**Proteome of wild-type Plasmodium falciparum gametocyte cultures in human red blood cells (rows 1–519 of 4157)**

Plasmodium falciparum parasites were induced to form gametocytes, the sexual stages taken up by mosquitoes, in cultured human red blood cells. Whole-cell lysates of the wild-type line were analysed by data-independent mass spectrometry as the reference for knockouts of the GID/CTLH E3 ubiquitin ligase complex.

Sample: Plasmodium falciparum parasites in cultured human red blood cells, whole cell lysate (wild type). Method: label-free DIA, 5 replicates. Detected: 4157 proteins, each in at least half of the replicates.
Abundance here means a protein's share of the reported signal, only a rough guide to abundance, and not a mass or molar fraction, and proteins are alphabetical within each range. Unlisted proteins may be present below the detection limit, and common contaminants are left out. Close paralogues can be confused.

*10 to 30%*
symbol	protein
Pfs16	Parasitophorous vacuole membrane protein S16

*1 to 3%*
gene	protein
PF3D7_1105000	Histone H4
PF3D7_1431100	PhIL1 interacting protein PIP2
PF45/48	Gametocyte surface protein P45/48
PFS230	Gametocyte surface protein P230

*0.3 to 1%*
gene	name
14-3-3I	14-3-3 protein I
ACT2	Actin-2
ALBA1	DNA/RNA-binding protein ALBA1
ALBA3	Endonuclease ALBA3
ALBA4	DNA/RNA-binding protein ALBA4
AQP	Aquaglyceroporin
GAP50	Glideosome-associated protein 50
PF3D7_0109000	Photosensitized INA-labeled protein PHIL1
PF3D7_0210500	Uncharacterized protein
PF3D7_0320800	ATP-dependent RNA helicase DDX6
PF3D7_0423500	Glideosome associated protein with multiple membrane spans 2
PF3D7_0512600	Ras-related protein Rab-1B
PF3D7_0608600	Uncharacterized protein
PF3D7_0617800	Histone H2A
PF3D7_0714000	Histone H2B
PF3D7_0801400	Uncharacterized protein
PF3D7_0818900	Heat shock protein 70
PF3D7_0827900	Protein disulfide-isomerase
PF3D7_1024800	Exported protein 3
PF3D7_1031000	Ookinete surface protein P25
PF3D7_1037300	ADP/ATP translocase
PF3D7_1105100	Histone H2B
PF3D7_1235700	ATP synthase subunit beta
PF3D7_1352500	Thioredoxin-related protein, putative
PF3D7_1357000	Elongation factor 1-alpha
PF3D7_1365900	Ubiquitin
PF3D7_1430800	PhIL1 interacting protein PIP3
PF3D7_1462800	Glyceraldehyde-3-phosphate dehydrogenase
PF3D7_1474900	Trailer hitch homolog, putative

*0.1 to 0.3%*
gene	protein_name
ACT1	Actin-1
CK1	Casein kinase I
ENO	Enolase
ERC	Endoplasmic reticulum-resident calcium binding protein
GAP45	Glideosome-associated protein 45
HT1	Hexose transporter 1
MSP1	Merozoite surface protein 1
P113	Surface protein P113
PF10_0084	Tubulin beta chain
PF3D7_0106300	Calcium-transporting ATPase
PF3D7_0109100	LCCL domain-containing protein
PF3D7_0114000	Exported protein family 1
PF3D7_0217100	ATP synthase subunit alpha
PF3D7_0303700	Dihydrolipoamide acetyltransferase component of pyruvate dehydrogenase complex
PF3D7_0306400	Glycerol-3-phosphate dehydrogenase
PF3D7_0316600	Formate-nitrite transporter
PF3D7_0316800	40S ribosomal protein S15A, putative
PF3D7_0317600	40S ribosomal protein S11, putative
PF3D7_0320900	Histone H2A
PF3D7_0422000	Steroid dehydrogenase, putative
PF3D7_0422400	40S ribosomal protein S19
PF3D7_0501200	Parasite-infected erythrocyte surface protein
PF3D7_0502400	Merozoite surface protein 8
PF3D7_0513600	Deoxyribodipyrimidine photo-lyase, putative
PF3D7_0513700	Secreted ookinete protein, putative
PF3D7_0517000	60S ribosomal protein L12, putative
PF3D7_0517300	Serine/arginine-rich splicing factor 1
PF3D7_0520000	40S ribosomal protein S9, putative
PF3D7_0523000	Multidrug resistance protein 1
PF3D7_0610400	Histone H3
PF3D7_0614500	60S ribosomal protein L19
PF3D7_0617900	Histone H3
PF3D7_0619400	Cell division cycle protein 48 homologue, putative
PF3D7_0708400	Heat shock protein 90
PF3D7_0719700	40S ribosomal protein S10, putative
PF3D7_0721600	40S ribosomal protein S5, putative
PF3D7_0806800	V-type proton ATPase subunit a, putative
PF3D7_0807300	Ras-related protein Rab-18
PF3D7_0810600	ATP-dependent RNA helicase DBP1, putative
PF3D7_0821800	Protein transport protein Sec61 subunit beta
PF3D7_0823900	Dicarboxylate/tricarboxylate carrier
PF3D7_0831300	Plasmodium RESA N-terminal domain-containing protein
PF3D7_0903200	Ras-related protein RAB7
PF3D7_0912400	Alkaline phosphatase, putative
PF3D7_0913800	Uncharacterized protein
PF3D7_0917900	Heat shock protein 70
PF3D7_0919000	Nucleosome assembly protein
PF3D7_0919100	DnaJ protein, putative
PF3D7_0925900	Parasitophorous vacuolar protein 5, putative
PF3D7_1002900	Uncharacterized protein
PF3D7_1003500	40S ribosomal protein S20e, putative
PF3D7_1006800	Single-strand telomeric DNA-binding protein GBP2, putative
PF3D7_1010300	Succinate dehydrogenase subunit 4, putative
PF3D7_1011000	Inner membrane complex sub-compartment protein 1
PF3D7_1015600	Heat shock protein 60
PF3D7_1016900	Early transcribed membrane protein 10.3
PF3D7_1027800	60S ribosomal protein L3
PF3D7_1038000.1	Antigen UB05
PF3D7_1102500	PRESAN domain-containing protein
PF3D7_1105400	40S ribosomal protein S4
PF3D7_1105800	Uncharacterized protein
PF3D7_1117700	GTP-binding nuclear protein
PF3D7_1123900	Ribonucloprotein
PF3D7_1125100	ATP synthase F0 subunit b-like protein, putative
PF3D7_1126200	40S ribosomal protein S18, putative
PF3D7_1129000	Spermidine synthase
PF3D7_1129100	Parasitophorous vacuolar protein 1
PF3D7_1129900	Major facilitator superfamily-related transporter, putative
PF3D7_1130200	60S acidic ribosomal protein P0
PF3D7_1144900	Ras-related protein Rab-6
PF3D7_1202200	Mitochondrial phosphate carrier protein
PF3D7_1203700	Nucleosome assembly protein
PF3D7_1205600	Tetratricopeptide repeat protein, putative
PF3D7_1211400	Heat shock protein DNAJ homologue Pfj4
PF3D7_1215300	10 kDa chaperonin
PF3D7_1222300	Endoplasmin, putative
PF3D7_1224300	Polyadenylate-binding protein
PF3D7_1231100	Ras-related protein Rab-2
PF3D7_1232100	60 kDa chaperonin
PF3D7_1250100	Osmiophilic body protein G377
PF3D7_1302100	Gamete antigen 27/25
PF3D7_1302800	40S ribosomal protein S7
PF3D7_1304500	Small heat shock protein, putative
PF3D7_1319800	Uncharacterized protein
PF3D7_1320600	Ras-related protein Rab-11A
PF3D7_1323100	60S ribosomal protein L6, putative
PF3D7_1323700	Glideosome associated protein with multiple membrane spans 1
PF3D7_1324900	L-lactate dehydrogenase
PF3D7_1327300	Uncharacterized protein
PF3D7_1346100	Protein transport protein SEC61 subunit alpha
PF3D7_1370300	Membrane associated histidine-rich protein 1
PF3D7_1404200	Uncharacterized protein
PF3D7_1406800	Glideosome associated protein with multiple membrane spans 3
PF3D7_1407000	LCCL/lectin adhesive-like protein 1
PF3D7_1410400	Rhoptry-associated protein 1
PF3D7_1414300	60S ribosomal protein L10, putative
PF3D7_1426500	ABC transporter G family member 2
PF3D7_1432100	Voltage-dependent anion-selective channel protein, putative
PF3D7_1437900	HSP40, subfamily A
PF3D7_1438600	Uncharacterized protein
PF3D7_1439400	Cytochrome b-c1 complex subunit Rieske, putative
PF3D7_1439800	Vesicle-associated membrane protein, putative
PF3D7_1447000	40S ribosomal protein S5
PF3D7_1448300	Uncharacterized protein
PF3D7_1451600	LCCL domain-containing protein
PF3D7_1455800	LCCL domain-containing protein
PF3D7_1456800	H(+)-exporting diphosphatase
PF3D7_1457000	Signal peptide peptidase
PF3D7_1460700	60S ribosomal protein L27
PF3D7_1461300	40S ribosomal protein S28e, putative
PF3D7_1464700	V-type proton ATPase subunit
PF3D7_1465900	40S ribosomal protein S3
PF3D7_1471100	Exported protein 2
PF3D7_1475500	LCCL domain-containing protein
PFS47	Female gametocyte surface protein P47
PMIII	Plasmepsin III
PMIV	Plasmepsin IV
RPS12	Small ribosomal subunit protein eS12
RPS3A	Small ribosomal subunit protein eS1

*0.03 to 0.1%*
gene	protein
AK1	Adenylate kinase 1
ARF1	ADP-ribosylation factor 1
ATP4	P-type sodium-transporting ATPase4
CBP1	CX3CL1-binding protein 1
CDPK1	Calcium-dependent protein kinase 1
CRT	Chloroquine resistance transporter
eIF2alpha	Eukaryotic translation initiation factor 2 subunit 1
ERD2	ER lumen protein-retaining receptor
GBP130	Glycophorin-binding protein 130
MAL3P3.19	Large ribosomal subunit protein P2
MAL7P1.162	Dynein heavy chain-like protein 1
MCM7	DNA replication licensing factor MCM7
NT1	Nucleoside transporter 1
OAT	Ornithine aminotransferase
PCNA1	Proliferating cell nuclear antigen 1
pdx1	Pyridoxal 5'-phosphate synthase subunit Pdx1
PF07_0047	Putative cell division cycle ATPase
PF14_0257	Acidic leucine-rich nuclear phosphoprotein 32-related protein
PF3D7_0103200	Nucleoside transporter 4
PF3D7_0103900	Parasite-infected erythrocyte surface protein
PF3D7_0106800	Ras-related protein Rab-5C
PF3D7_0107000.1	Centrin-1
PF3D7_0108300	Uncharacterized protein
PF3D7_0109300	Elongation of fatty acids protein
PF3D7_0110700	Chromatin assembly factor 1 protein WD40 domain, putative
PF3D7_0202000	Knob-associated histidine-rich protein
PF3D7_0204900	2-methoxy-6-polyprenyl-1,4-benzoquinol methylase, mitochondrial
PF3D7_0208800	ER membrane protein complex subunit 10
PF3D7_0209800	ATP-dependent RNA helicase UAP56
PF3D7_0210900	Uncharacterized protein
PF3D7_0213200	Transmembrane protein
PF3D7_0213700	Protein FAM136A
PF3D7_0214000	T-complex protein 1 subunit theta
PF3D7_0215000	Acyl-CoA synthetase
PF3D7_0215700	DNA-directed RNA polymerase subunit beta
PF3D7_0217800	40S ribosomal protein S26
PF3D7_0218000	Replication factor C subunit 2, putative
PF3D7_0218500	Small nuclear ribonucleoprotein Sm D2
PF3D7_0219100	Saccharopine dehydrogenase, putative
PF3D7_0219400.1	Ribosome associated membrane protein RAMP4, putative
PF3D7_0305300	Transporter, putative
PF3D7_0306000	Uncharacterized protein
PF3D7_0306500	Cytochrome c oxidase subunit ApiCOX35, putative
PF3D7_0306900	40S ribosomal protein S23, putative
PF3D7_0307200	60S ribosomal protein L7, putative
PF3D7_0310300	Phosphoglycerate mutase, putative
PF3D7_0311800	ATP synthase F0 subunit d-like protein, putative
PF3D7_0315100	Eukaryotic translation initiation factor 4E
PF3D7_0316700	Protein YOP1, putative
PF3D7_0321100	Uncharacterized protein
PF3D7_0323800	Uncharacterized protein
PF3D7_0405400	Pre-mRNA-processing-splicing factor 8, putative
PF3D7_0405600	TMEM33 domain-containing protein, putative
PF3D7_0413500	Phosphoglucomutase-2
PF3D7_0415900	Ribosomal protein L15
PF3D7_0417000	Uncharacterized protein
PF3D7_0417300	LETM1-like protein, putative
PF3D7_0422100	Transmembrane emp24 domain-containing protein, putative
PF3D7_0422300	Tubulin alpha chain
PF3D7_0422600	Uncharacterized protein
PF3D7_0423700	Early transcribed membrane protein 4
PF3D7_0424600	PRESAN domain-containing protein
PF3D7_0500800	Mature parasite-infected erythrocyte surface antigen
PF3D7_0501000	Uncharacterized protein
PF3D7_0501300	Skeleton-binding protein 1
PF3D7_0501600	Rhoptry-associated protein 2
PF3D7_0503300	Serine/arginine-rich splicing factor 12
PF3D7_0504600	2-oxoisovalerate dehydrogenase subunit beta, mitochondrial, putative
PF3D7_0504900	PPPDE domain-containing protein
PF3D7_0505700	Uncharacterized protein
PF3D7_0505800	Small ubiquitin-related modifier
PF3D7_0505900	Mediator of RNA polymerase II transcription subunit 11, putative
PF3D7_0507100	60S ribosomal protein L4
PF3D7_0507600	Protein CAF40, putative
PF3D7_0508200	Longevity-assurance (LAG1) protein, putative
PF3D7_0510300	Stripes inner membrane complex protein, putative
PF3D7_0513800	Ras-related protein Rab-1A
PF3D7_0515600	HTH OST-type domain-containing protein
PF3D7_0515700	Glideosome-associated protein 40, putative
PF3D7_0516200	40S ribosomal protein S11
PF3D7_0516900	60S ribosomal protein L2
PF3D7_0517400	FACT complex subunit
PF3D7_0517700	Eukaryotic translation initiation factor 3 subunit B
PF3D7_0518300	Proteasome subunit beta
PF3D7_0518700	mRNA-binding protein PUF1
PF3D7_0519400	40S ribosomal protein S24
PF3D7_0519700	FoP domain-containing protein, putative
PF3D7_0522600	Inner membrane complex protein
PF3D7_0523100	Mitochondrial-processing peptidase subunit alpha, putative
PF3D7_0523300	Cytochrome c oxidase subunit ApiCOX18, putative
PF3D7_0524000	Karyopherin beta
PF3D7_0528200	Eukaryotic translation initiation factor 3 subunit E
PF3D7_0529400.1	Uncharacterized protein
PF3D7_0602000	Zinc finger protein, putative
PF3D7_0604500	GYF domain-containing protein
PF3D7_0605100	RNA-binding protein, putative
PF3D7_0605900	Elongation of fatty acids protein
PF3D7_0606700	Coatomer alpha subunit, putative
PF3D7_0608500	Proteasome subunit alpha type-2, putative
PF3D7_0611300	ATP synthase-associated protein, putative
PF3D7_0611900	Lsm12, putative
PF3D7_0617000	Mitochondrial import receptor subunit TOM40, putative
PF3D7_0617200	Nuclear segregation protein
PF3D7_0618300	60S ribosomal protein L27a, putative
PF3D7_0620100	ATP synthase-associated protein, putative
PF3D7_0621800	Nascent polypeptide-associated complex subunit alpha, putative
PF3D7_0625700	Uncharacterized protein
PF3D7_0626100	Oxidoreductase, short-chain dehydrogenase family, putative
PF3D7_0626800	Pyruvate kinase
PF3D7_0628300.1	Choline/ethanolaminephosphotransferase, putative
PF3D7_0629200	DnaJ protein, putative
PF3D7_0702400	Small exported membrane protein 1
PF3D7_0702500	Uncharacterized protein
PF3D7_0703500	Erythrocyte membrane-associated antigen
PF3D7_0708700	Cg8 protein
PF3D7_0708800	Heat shock protein 110
PF3D7_0710600	60S ribosomal protein L34
PF3D7_0713700	Transmembrane protein
PF3D7_0715500	ATP synthase subunit epsilon, mitochondrial, putative
PF3D7_0716800	Eukaryotic translation initiation factor 3 subunit I
PF3D7_0719600	60S ribosomal protein L11a, putative
PF3D7_0721100	Uncharacterized protein
PF3D7_0726500	Ubiquitin carboxyl-terminal hydrolase, putative
PF3D7_0727400	Proteasome subunit alpha type
PF3D7_0801000	PRESAN domain-containing protein
PF3D7_0801600	Uncharacterized protein
PF3D7_0802900	Uncharacterized protein
PF3D7_0804500	RAVE complex protein Rav1 C-terminal domain-containing protein
PF3D7_0806200	Dpy-19-like C-mannosyltransferase, putative
PF3D7_0811200	ER membrane protein complex subunit 1
PF3D7_0811600	Uncharacterized protein
PF3D7_0811700	Uncharacterized protein
PF3D7_0812400	Importin subunit alpha
PF3D7_0813300	NPL domain-containing protein
PF3D7_0813900	40S ribosomal protein S16, putative
PF3D7_0814000	60S ribosomal protein L13
PF3D7_0815400	ATP synthase-associated protein, putative
PF3D7_0819500	DUF155 domain-containing protein
PF3D7_0819600	Ubiquitin-like domain-containing protein
PF3D7_0820700	Oxoglutarate dehydrogenase (succinyl-transferring)
PF3D7_0821700	60S ribosomal protein L22, putative
PF3D7_0822300	Small nuclear ribonucleoprotein G
PF3D7_0823200	RNA-binding protein, putative
PF3D7_0823300	Histone acetyltransferase GCN5
PF3D7_0823800	DnaJ protein, putative
PF3D7_0825900	Uncharacterized protein
PF3D7_0826700	Receptor for activated c kinase
PF3D7_0829200	Prohibitin
PF3D7_0829600	Early transcribed membrane protein 8
PF3D7_0831700	Heat shock protein 70
PF3D7_0903100	Protein RER1
PF3D7_0903700	Tubulin alpha chain
PF3D7_0904400	Signal peptidase complex subunit 3, putative
PF3D7_0904800	Replication protein A1, small
PF3D7_0905000	Thioredoxin-like protein
PF3D7_0909800	Small nuclear ribonucleoprotein Sm D3
PF3D7_0914200	Phospholipid or glycerol acyltransferase, putative
PF3D7_0914700	Major facilitator superfamily-related transporter, putative
PF3D7_0915000	Type II NADH:ubiquinone oxidoreductase
PF3D7_0915700	Cytochrome c oxidase subunit ApiCOX30, putative
PF3D7_0920500	ADP-ribosylation factor, putative
PF3D7_0920800	Inosine-5'-monophosphate dehydrogenase
PF3D7_0922100	Ubiquitin-like protein, putative
PF3D7_0922200	S-adenosylmethionine synthase
PF3D7_0923900	Polyadenylate-binding protein 2, putative
PF3D7_0927100	Uncharacterized protein
PF3D7_0927800	Cytochrome c oxidase subunit 5B, putative
PF3D7_0928000.1	Cytochrome c oxidase subunit 6B, putative
PF3D7_0929200	RNA-binding protein, putative
PF3D7_0930500	Diacylglycerol kinase (ATP)
PF3D7_0933600	Mitochondrial-processing peptidase subunit beta, putative
PF3D7_0934300	ATP synthase-associated protein, putative
PF3D7_0935900	Ring-exported protein 1
PF3D7_0936000	Ring-exported protein 2
PF3D7_0936600	PRESAN domain-containing protein
PF3D7_0936800	PRESAN domain-containing protein
PF3D7_1002100	EMP1-trafficking protein
PF3D7_1003700	Exonuclease 1
PF3D7_1004000	60S ribosomal protein L13, putative
PF3D7_1007900	Eukaryotic translation initiation factor 3 subunit D
PF3D7_1008400	26S protease regulatory subunit 4, putative
PF3D7_1010600	Eukaryotic translation initiation factor 2 subunit beta
PF3D7_1010700	Dolichyl-phosphate-mannose--protein mannosyltransferase, putative
PF3D7_1011500	Uncharacterized protein
PF3D7_1011800	PRE-binding protein
PF3D7_1012300	Cytochrome b-c1 complex subunit 7, putative
PF3D7_1012900	Autophagy-related protein 18
PF3D7_1014700	Prohibitin
PF3D7_1019400	60S ribosomal protein L30e, putative
PF3D7_1021600	2-deoxy-D-ribose 5-phosphate aldolase
PF3D7_1022500	Citrate synthase
PF3D7_1022900	CDGSH iron-sulfur domain-containing protein, putative
PF3D7_1027300	Peroxiredoxin
PF3D7_1033200	Early transcribed membrane protein 10.2
PF3D7_1034400	Succinate dehydrogenase [ubiquinone] flavoprotein subunit, mitochondrial
PF3D7_1036900	Uncharacterized protein
PF3D7_1038400	Gametocyte-specific protein
PF3D7_1102800	Early transcribed membrane protein 11.2
PF3D7_1103800	CCR4-NOT transcription complex subunit 1, putative
PF3D7_1104100	Syntaxin, Qa-SNARE family
PF3D7_1104400	Thioredoxin-like mero protein
PF3D7_1107300	Polyadenylate-binding protein-interacting protein 1, putative
PF3D7_1108100	Uncharacterized protein
PF3D7_1108400	Casein kinase 2, alpha subunit
PF3D7_1108700	DnaJ homolog subfamily C member 16
PF3D7_1110400	RNA-binding protein, putative
PF3D7_1111100	Replication factor C subunit 5, putative
PF3D7_1113300	UDP-galactose transporter, putative
PF3D7_1116800	Heat shock protein 101
PF3D7_1117300	Uncharacterized protein
PF3D7_1121600	Exported protein 1
PF3D7_1124900	60S ribosomal protein L35, putative
PF3D7_1125600	Uncharacterized protein
PF3D7_1126900	Sm protein F
PF3D7_1128300	ATP-dependent 6-phosphofructokinase
PF3D7_1128600	CCR4-NOT transcription complex subunit 2, putative
PF3D7_1130100	60S ribosomal protein L38
PF3D7_1132300	Nucleic acid binding protein, putative
PF3D7_1134000	Heat shock protein 70
PF3D7_1134100	Protein disulfide isomerase
PF3D7_1136300	Tudor staphylococcal nuclease
PF3D7_1137300	CLPTM1 domain-containing protein, putative
PF3D7_1142500	60S ribosomal protein L28
PF3D7_1142600	60S ribosomal protein L35ae, putative
PF3D7_1142800	ATP synthase-associated protein, putative
PF3D7_1144000	40S ribosomal protein S21
PF3D7_1145100	Coatomer subunit gamma
PF3D7_1145400	Dynamin-like protein
PF3D7_1149100.1	Uncharacterized protein
PF3D7_1206200	Eukaryotic translation initiation factor 3 subunit C
PF3D7_1212700	Eukaryotic translation initiation factor 3 subunit A
PF3D7_1213600	Dynein light chain
PF3D7_1215000	Thioredoxin peroxidase 2
PF3D7_1215100	SUN domain-containing protein, putative
PF3D7_1218500	Dynamin-like protein, putative
PF3D7_1219100	Clathrin heavy chain
PF3D7_1225800	Ubiquitin-activating enzyme E1
PF3D7_1226100	Haloacid dehalogenase-like hydrolase, putative
PF3D7_1230400	ATP-dependent protease subunit ClpQ
PF3D7_1232300	Cytochrome b5, putative
PF3D7_1236000	Vesicle transport v-SNARE protein VTI1, putative
PF3D7_1237700	DUF4149 domain-containing protein
PF3D7_1241700	Replication factor C subunit 4, putative
PF3D7_1242700	40S ribosomal protein S17, putative
PF3D7_1249800	THO complex subunit 2, putative
PF3D7_1252100	Rhoptry neck protein 3
PF3D7_1303000	ATP synthase-associated protein, putative
PF3D7_1303200.1	SNARE protein, putative
PF3D7_1308300	40S ribosomal protein S27
PF3D7_1309100	60S ribosomal protein L24, putative
PF3D7_1310000	ATP synthase subunit O, mitochondrial, putative
PF3D7_1311100	Meiosis-specific nuclear structural protein 1
PF3D7_1311300	ATP synthase subunit gamma
PF3D7_1312600	2-oxoisovalerate dehydrogenase subunit alpha
PF3D7_1314500	Transmembrane emp24 domain-containing protein, putative
PF3D7_1315500	Uncharacterized protein
PF3D7_1317800	40S ribosomal protein S19
PF3D7_1318800	Translocation protein SEC63, putative
PF3D7_1319000	Uncharacterized protein
PF3D7_1320800	Dihydrolipoyllysine-residue succinyltransferase
PF3D7_1322800	Uncharacterized protein
PF3D7_1323400	60S ribosomal protein L23
PF3D7_1324600	Uncharacterized protein
PF3D7_1325100	Phosphoribosylpyrophosphate synthetase
PF3D7_1326000	Uncharacterized protein
PF3D7_1328300	Uncharacterized protein
PF3D7_1330400.1	ER lumen protein retaining receptor 1, putative
PF3D7_1331800	60S ribosomal protein L23, putative
PF3D7_1338200	60S ribosomal protein L6, putative
PF3D7_1340700	Ras-related protein Rab-11B
PF3D7_1341200	60S ribosomal protein L18a
PF3D7_1342000	40S ribosomal protein S6
PF3D7_1343700	Kelch protein K13
PF3D7_1344800	Aspartate carbamoyltransferase
PF3D7_1345300	Uncharacterized protein
PF3D7_1351400	60S ribosomal protein L17, putative
PF3D7_1353100	Uncharacterized protein
PF3D7_1353200	Membrane associated histidine-rich protein 2
PF3D7_1354200	Phosphoinositide phosphatase SAC1
PF3D7_1354400	V-type proton ATPase 21 kDa proteolipid subunit, putative
PF3D7_1355600	PhIL1 interacting protein PIP1
PF3D7_1358400	Uncharacterized protein
PF3D7_1358700	YOP1-like protein, putative
PF3D7_1358800	40S ribosomal protein S15
PF3D7_1359400	CUGBP Elav-like family member 1
PF3D7_1360000	ATP synthase-associated protein, putative
PF3D7_1360900.1	RNA-binding protein, putative
PF3D7_1362000	Cytochrome c oxidase subunit ApiCOX24, putative
PF3D7_1362200	RuvB-like helicase
PF3D7_1362300	Calcium load-activated calcium channel
PF3D7_1363800	Nuclear fusion protein, putative
PF3D7_1366600	Signal recognition particle receptor subunit alpha, putative
PF3D7_1402200	Cytochrome c oxidase subunit ApiCOX19, putative
PF3D7_1407100	rRNA 2'-O-methyltransferase fibrillarin, putative
PF3D7_1408600	40S ribosomal protein S8
PF3D7_1409400	COPI associated protein
PF3D7_1409800	CUGBP Elav-like family member 2, putative
PF3D7_1410600	Protein-synthesizing GTPase
PF3D7_1410700	Uncharacterized protein
PF3D7_1412300	Nuclear transport factor 2, putative
PF3D7_1413200	Sperm-specific protein Don juan
PF3D7_1413900	DnaJ protein, putative
PF3D7_1414800	Small nuclear ribonucleoprotein-associated protein B, putative
PF3D7_1416900	Prefoldin subunit 2, putative
PF3D7_1417500	H/ACA ribonucleoprotein complex subunit 4, putative
PF3D7_1417900	ATP synthase-associated protein, putative
PF3D7_1419700	eIF3h C-terminal domain-containing protein
PF3D7_1421200	40S ribosomal protein S25
PF3D7_1422500	ERAD-associated E3 ubiquitin-protein ligase HRD1
PF3D7_1423700	NTF2 domain-containing protein
PF3D7_1424100	60S ribosomal protein L5, putative
PF3D7_1424400	60S ribosomal protein L7a
PF3D7_1425700	Uncharacterized protein
PF3D7_1429600	Endoplasmic reticulum transmembrane protein
PF3D7_1430900	Cytochrome c oxidase subunit 2, putative
PF3D7_1431700	60S ribosomal protein L14, putative
PF3D7_1433500	DNA topoisomerase 2
PF3D7_1434800	Mitochondrial acidic protein MAM33, putative
PF3D7_1435700.1	Ataxin-2 like protein, putative
PF3D7_1436300	Translocon component PTEX150
PF3D7_1437000	N-acetyltransferase, GNAT family, putative
PF3D7_1438100	Translocation protein SEC62
PF3D7_1438900	Thioredoxin peroxidase 1
PF3D7_1440500	Allantoicase
PF3D7_1441200	60S ribosomal protein L1, putative
PF3D7_1444300	1-acyl-sn-glycerol-3-phosphate acyltransferase, putative
PF3D7_1445100	Histidine--tRNA ligase
PF3D7_1445700	Uncharacterized protein
PF3D7_1445900	ATP-dependent RNA helicase DDX5, putative
PF3D7_1446600	Centrin-2
PF3D7_1447900	Multidrug resistance protein 2
PF3D7_1449000	Gamete egress and sporozoite traversal protein, putative
PF3D7_1450500	Uncharacterized protein
PF3D7_1451800	Sortilin
PF3D7_1459400	Uncharacterized protein
PF3D7_1460100	FYVE and coiled-coil domain-containing protein
PF3D7_1460300	60S ribosomal protein L29
PF3D7_1462300	GTP-binding protein, putative
PF3D7_1462700	Cytochrome c1, putative
PF3D7_1463200	Replication factor C subunit 3, putative
PF3D7_1463300	DNA polymerase alpha subunit B
PF3D7_1464600	Serine/threonine protein phosphatase UIS2, putative
PF3D7_1466800	NOC3p domain-containing protein
PF3D7_1467800	IMS import disulfide relay-system CHCH-CHCH-like Cx9C domain-containing protein
PF3D7_1468100	Kelch domain-containing protein, putative
PF3D7_1471200	Inorganic anion exchanger, inorganic anion antiporter
PF3D7_1472200	Histone deacetylase, putative
PF3D7_1473200	DnaJ protein, putative
PF3D7_1477300	PRESAN domain-containing protein
PF3D7_1477700	PRESAN domain-containing protein
PFE1445c	T-cell immunomodulatory protein homolog
PFF0285c	Probable DNA repair protein RAD50
Pfn	Profilin
PGK	Phosphoglycerate kinase
PLSCR	Phospholipid scramblase
PMI	Plasmepsin I
PMII	Plasmepsin II
RAB5b	Ras-related protein Rab-5B
RhopH2	High molecular weight rhoptry protein 2
RhopH3	High molecular weight rhoptry protein 3
RPS2	Small ribosomal subunit protein uS2
SEC11	Signal peptidase complex catalytic subunit SEC11
SEY1	Protein SEY1 homolog
SPC25	Signal peptidase complex subunit 2
vapA	V-type proton ATPase catalytic subunit A
VIT	Vacuolar iron transporter

Pfs16, a parasitophorous vacuole membrane protein made early in sexual development, is far more abundant than anything else. Other abundant proteins include gametocyte surface proteins P45/48 and P230, PhIL1-interacting proteins PIP2 and PIP3, and glideosome components GAP45 and GAP50, which confirms the material is largely gametocytes. Ookinete surface protein P25 is also among the most abundant proteins.